Title: Plasma metabolites in rats after chronic unpredictable mild stress versus unstressed controls (negative ion mode)

Male Sprague-Dawley rats were subjected to one random mild stressor per day for 35 days to induce depression-like behaviour, and compared with unstressed rats; both groups received saline by stomach tube during the final week. Plasma was analysed by targeted HILIC tandem mass spectrometry in negative ion mode.

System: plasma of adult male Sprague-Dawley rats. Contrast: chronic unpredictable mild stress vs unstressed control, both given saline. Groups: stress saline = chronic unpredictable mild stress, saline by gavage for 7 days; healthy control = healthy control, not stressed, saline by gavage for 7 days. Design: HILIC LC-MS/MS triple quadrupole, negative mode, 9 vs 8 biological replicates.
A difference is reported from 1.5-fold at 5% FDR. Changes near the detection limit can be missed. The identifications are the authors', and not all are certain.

Of 116 compounds compared, 9 were higher and 3 lower in “stress saline” than in “healthy control”.

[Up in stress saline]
* PI 40:5; 2×, 9/9 agree
* PE 36:2; 1.8×, 9/9 agree
* SM 18:1;O2/20:0; 1.7×, 8/9 agree
* PA 16:0_16:1; 1.7×, 9/9 agree
* PI 36:4; 1.7×, 9/9 agree
* CoA; 1.7×, 8/9 agree
* PI 16:0_16:0; 1.7×, 9/9 agree
* PA 16:1_18:1; 1.7×, 9/9 agree
* PE O-18:0_22:6; 1.5×, 8/9 agree

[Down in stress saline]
* 4-Aminobenzoic acid; 2.5×, 9/9 agree
* 2,3-Bisphosphoglyceric acid; 1.6×, 8/9 agree
* Indoxyl sulfate; 1.6×, 8/9 agree

Most of the higher metabolites are glycerophospholipids (several phosphatidylinositols, phosphatidic acids and phosphatidylethanolamines) plus a sphingomyelin and CoA. Indoxyl sulfate, a gut microbial tryptophan product, is lower after stress. 2,3-Bisphosphoglyceric acid is an erythrocyte metabolite, so its plasma level can also reflect haemolysis during blood collection.